Q8IUI2 (MAZ protein), Homo sapiens

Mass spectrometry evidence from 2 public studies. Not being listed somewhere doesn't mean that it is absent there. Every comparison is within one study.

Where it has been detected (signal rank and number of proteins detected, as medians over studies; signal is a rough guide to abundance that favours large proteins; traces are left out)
  HaCaT cells: rank 4100 of 8400 (1 study)
  A549 cells: rank 5100 of 8200 (1 study)
  HepG2 cells: rank 5300 of 7800 (1 study)

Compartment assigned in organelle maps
  nucleus: HEK293 cells